## Bos taurus Ig lamda chain variable region (A0A6B9SF33)

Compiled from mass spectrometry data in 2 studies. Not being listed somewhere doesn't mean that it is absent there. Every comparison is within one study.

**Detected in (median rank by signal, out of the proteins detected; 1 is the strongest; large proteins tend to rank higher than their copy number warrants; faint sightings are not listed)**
* kidney — rank 3400 of 5200 (1 study)

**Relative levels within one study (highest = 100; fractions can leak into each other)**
* endometrium decellularized extracellular matrix 100, ovarian medulla decellularized extracellular matrix 63, ovarian cortex decellularized extracellular matrix 23, oviduct decellularized extracellular matrix 21

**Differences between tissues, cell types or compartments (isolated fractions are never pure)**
* endometrium vs oviduct [Bos taurus decellularized extracellular matrix]: 3.9× higher (n=10)
* ovarian cortex vs ovarian medulla [Bos taurus decellularized extracellular matrix]: 2.3× lower (n=10)